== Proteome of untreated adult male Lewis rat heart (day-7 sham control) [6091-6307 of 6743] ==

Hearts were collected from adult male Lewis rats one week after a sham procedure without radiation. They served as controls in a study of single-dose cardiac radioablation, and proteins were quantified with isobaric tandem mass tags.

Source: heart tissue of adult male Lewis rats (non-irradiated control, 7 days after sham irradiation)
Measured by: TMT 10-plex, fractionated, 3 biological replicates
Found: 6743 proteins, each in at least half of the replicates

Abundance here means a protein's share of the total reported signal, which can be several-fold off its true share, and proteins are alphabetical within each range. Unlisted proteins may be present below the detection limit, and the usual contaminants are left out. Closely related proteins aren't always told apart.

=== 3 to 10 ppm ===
AABR07065814.2 Ig-like domain-containing protein
Abcb1b ATP-binding cassette, subfamily B (MDR/TAP), member 1B
Abi2 Abl-interactor 2
Actr8 Actin-related protein 8
Agpat6 Agpat6 protein
Aldh3b1 Aldehyde dehydrogenase family 3 member B1
Alkbh5 RNA demethylase ALKBH5
Amotl1 Angiomotin-like protein 1
Anapc4 Anaphase promoting complex subunit 4, isoform CRA_a
Aptx Aprataxin
Arel1 Apoptosis-resistant E3 ubiquitin protein ligase 1
Arhgap27 Rho GTPase-activating protein 27
Arl15 ADP-ribosylation factor-like GTPase 15
Axin1 Axin-1
B4gat1 Beta-1,4-glucuronyltransferase 1
Bloc1s6 Biogenesis of lysosome-related organelles complex 1 subunit 6
Bptf Bromodomain PHD finger transcription factor
Brix1 Brix domain containing 2, isoform CRA_a
C1qc Complement C1q subcomponent subunit C
Ca5b Carbonic anhydrase 5B, mitochondrial
Ccdc85a Coiled-coil domain-containing protein 85A-like
Ccl9 Ccl9-like protein
Cd14 Monocyte differentiation antigen CD14
Cdip1 Cell death-inducing p53-target protein 1
Cenpc Centromere protein C
Chn1 N-chimaerin
Chuk Conserved helix-loop-helix ubiquitous kinase
Cnnm4 Metal transporter CNNM4
Cnrip1 CB1 cannabinoid receptor-interacting protein 1
Cpsf4 Cleavage and polyadenylation specificity factor subunit 4
Crtc3 CREB-regulated transcription coactivator 3
Cstf2t Cleavage stimulation factor, 3' pre-RNA subunit 2, tau
Cutc CutC copper transporter
Cwf19l1 CWF19-like 1, cell cycle control (S. pombe)
Dach1 Dachshund family transcription factor 1
Dbr1 Debranching RNA lariats 1
Ddx24 DEAD (Asp-Glu-Ala-Asp) box polypeptide 24
Ddx52 Probable ATP-dependent RNA helicase DDX52
Dgke Diacylglycerol kinase
Dnaaf9 Dynein axonemal assembly factor 9
Dusp12 Dual specificity protein phosphatase 12
Dyrk2 Dual-specificity tyrosine phosphorylation-regulated kinase 2
Efr3b EFR3 homolog B
ENSRNOG00000066380 Ig-like domain-containing protein
Epx Eosinophil peroxidase
Extl2 Exostoses (Multiple)-like 2, isoform CRA_a
Eya3 Eyes absent homolog
F1LXY6 Uncharacterized protein
F3 Tissue factor
Fads2 Acyl-CoA 6-desaturase
Fam171a2 Family with sequence similarity 171, member A2
Fam208a Family with sequence similarity 208, member A
Fam219b Family with sequence similarity 219, member B
Fastk Fas-activated serine/threonine kinase
Fgd1 FYVE, RhoGEF and PH domain containing 1
Fig4 FIG4 phosphoinositide 5-phosphatase
Fkbpl FK506-binding protein-like
Fndc1 Fibronectin type III domain containing 1 protein
Foxp1 Forkhead box protein P1
Fra10ac1 Protein FRA10AC1 homolog
Fuk Fucokinase
Galnt11 Polypeptide N-acetylgalactosaminyltransferase
Gata4 Transcription factor GATA-4
Gmpr2 GMP reductase
Gps2 G protein pathway suppressor 2
Gstt3 Glutathione S-transferase, theta 3
Hid1 HID1 domain-containing
Icmt Protein-S-isoprenylcysteine O-methyltransferase
Iffo1 Intermediate filament family orphan 1
Igf2bp2 Insulin-like growth factor 2 mRNA-binding protein 2
Imp3 IMP3, U3 small nucleolar ribonucleoprotein
Ints12 Integrator complex subunit 12
Ireb2 Iron-responsive element-binding protein 2
Islr Immunoglobulin superfamily-containing leucine-rich repeat
Josd2 Josephin domain-containing 2
Kcnd2 A-type voltage-gated potassium channel KCND2
Klhl9 Kelch-like 9 (Drosophila)
Kri1 KRI1 homolog
Ksr1 Kinase suppressor of ras 1
Kxd1 KxDL motif-containing protein 1
Lbh Limb bud and heart development
Lig4 DNA ligase
LOC100909732 Protein FAM122B-like
LOC100911196 Zinc finger protein 865-like
LOC100912534 DNA-directed RNA polymerases I, II, and III subunit RPABC3
LOC100912585 Mitogen-activated protein kinase
LOC498122 Similar to CG15908-PA
Lrch4 Leucine-rich repeats and calponin homology domain-containing 4
M0R7I5 Uncharacterized protein
M0R970 Uncharacterized protein
Mapkapk3 MAP kinase-activated protein kinase 3
Mbd3 Mbd3 protein
Mdn1 Midasin
Med27 Mediator complex subunit 27
Mfsd3 Major facilitator superfamily domain-containing protein 3
Mfsd8 Major facilitator superfamily domain-containing 8
Mgmt Methylated-DNA--protein-cysteine methyltransferase
Mki67 Marker of proliferation Ki-67
Morc3 MORC family CW-type zinc finger 3
Morf4l2 Mortality factor 4-like protein 2
Mpo Myeloperoxidase
Mpped2 Metallophosphoesterase MPPED2
Mreg Melanoregulin
Msh2 DNA mismatch repair protein Msh2
Msh6 MutS homolog 6
N4bp1 Nedd4-binding protein 1
Ncam2 Fasciclin II transmembrane protein isoform
Ncoa1 Nuclear receptor coactivator
Nelfa Negative elongation factor complex member A
Ngrn Neugrin
Nme7 Nucleoside diphosphate kinase 7
Nop14 NOP14 nucleolar protein
Nostrin Nostrin
Nudt1 Oxidized purine nucleoside triphosphate hydrolase
Nudt6 Nucleoside diphosphate-linked moiety X motif 6
Nudt7 Nudix hydrolase 7
Nup37 Nucleoporin 37
Pals1 Protein PALS1
Pank1 Pantothenate kinase 1
Parg Poly (ADP-ribose) glycohydrolase, isoform CRA_b
Pcdh12 Protocadherin 12
Pdss1 Decaprenyl diphosphate synthase subunit 1
Penk Proenkephalin-A
Pgpep1 Pyroglutamyl-peptidase 1
Phactr4 Phosphatase and actin regulator
Phrf1 PHD and RING finger domain-containing protein 1
Pi4kb Phosphatidylinositol 4-kinase beta
Pigk Phosphatidylinositol glycan anchor biosynthesis, class K
Pigq Phosphatidylinositol glycan anchor biosynthesis, class Q
Pih1d1 PIH1 domain-containing protein 1
Pkd2 Polycystin 2, transient receptor potential cation channel
Pld3 5'-3' exonuclease PLD3
Pld4 Phospholipase D family, member 4
Plekhg1 Pleckstrin homology and RhoGEF domain-containing G1
Polr1a DNA-directed RNA polymerase subunit
Pphln1 Pphln1 protein
Prag1 Inactive tyrosine-protein kinase PRAG1
Prelid3b PRELI domain containing protein 3B
Prex1 Phosphatidylinositol-3,4,5-trisphosphate-dependent Rac exchange factor 1
Pum3 Pumilio homolog 3
Pyroxd1 Pyridine nucleotide-disulfide oxidoreductase domain-containing protein 1
Rac2 Rac family small GTPase 2
Ralbp1 RalA-binding protein 1
Ranbp9 RAN-binding protein 9
Rdh10 Retinol dehydrogenase 10
Rfx1 Regulatory factor X, 1 (Influences HLA class II expression) (Predicted)
RGD1564541 STING ER exit protein
Ric8b Chaperone Ric-8B
Rin3 Ras and Rab interactor 3
Riox1 Ribosomal oxygenase 1
Riox2 Bifunctional lysine-specific demethylase and histidyl-hydroxylase
Rnaseh2a Ribonuclease H2 subunit A
Rnf113a2 Ring finger protein 113A2
Rnf170 Ring finger protein 170
Rnf5 E3 ubiquitin-protein ligase RNF5
Rpp25l Ribonuclease P/MRP subunit p25-like
Rprd1a Regulation of nuclear pre-mRNA domain-containing 1A
Rps6ka4 Ribosomal protein S6 kinase
Rspry1 Ring finger and SPRY domain containing 1
Rsrc1 Serine/Arginine-related protein 53
Scaf1 Splicing factor, arginine/serine-rich 19
Scaf11 SR-related CTD-associated factor 11
Senp3 Senp3 protein
Serac1 Serine active site-containing 1
Serpina3c Serine (or cysteine) proteinase inhibitor, clade A, member 3C
Sh3tc1 SH3 domain and tetratricopeptide repeats 1
Sirt4 NAD-dependent protein lipoamidase sirtuin-4, mitochondrial
Slc30a6 Slc30a6 protein
Slc37a4 Solute carrier family 37 member 4
Slc38a2 Sodium-coupled neutral amino acid symporter 2
Smarcd1 SWI/SNF related, matrix associated, actin dependent regulator of chromatin, subfamily d, member 1 (Predicted)
Smyd3 Histone-lysine N-methyltransferase
Snx16 Sorting nexin-16
Spata13 Spermatogenesis-associated 13
Specc1 Sperm antigen with calponin homology and coiled-coil domains 1
Spns1 Protein spinster homolog 1
St5 Suppression of tumorigenicity 5
Stk11ip Serine/threonine kinase 11-interacting protein
Stk16 Serine/threonine-protein kinase 16
Stx1a Syntaxin-1A
Sult1a1 Sulfotransferase 1A1
Syngr1 Synaptogyrin-1
Sytl4 Synaptotagmin-like protein 4
Szt2 SZT2, KICSTOR complex subunit
Tbc1d7 TBC1 domain family, member 7
Tcp11l1 T-complex 11-like 1
Tead1 TEF-1 theta
Telo2 Telomere maintenance 2
Tmem230 Transmembrane protein 230
Tmub1 Transmembrane and ubiquitin-like domain-containing protein 1
Tnpo2 Transportin 2
Traf6 TNF receptor-associated factor 6
Trim65 Tripartite motif-containing 65
Tsc22d2 TSC22 domain family, member 2
Tspan6 Tetraspanin
Ttyh2 Protein tweety homolog
Tubb4a Tubulin beta chain
Ube2q1 Ubiquitin-conjugating enzyme E2 Q1
Usp30 Ubiquitin carboxyl-terminal hydrolase 30
Usp34 Ubiquitin-specific peptidase 34
Usp38 Ubiquitin-specific peptidase 38
Usp6nl USP6 N-terminal like (Predicted), isoform CRA_a
Vps72 Vacuolar protein sorting 72 (Yeast) (Predicted)
Wdr12 Ribosome biogenesis protein WDR12
Wdr81 WD repeat-containing protein 81
Wnt5a Protein Wnt-5a
Yipf1 Protein YIPF1
Ypel5 Protein yippee-like
Yrdc Threonylcarbamoyl-AMP synthase
Zbtb16 Promyelocytic leukemia zinc finger protein
Zdhhc20 Palmitoyltransferase
Zfand2b AN1-type zinc finger protein 2B
Zfp161 Zinc finger protein 161
Zfyve9 Zinc finger FYVE domain-containing protein
Zmiz1 Retinoic acid induced 17 (Predicted)
Znf148 Zinc finger protein 148
Znf768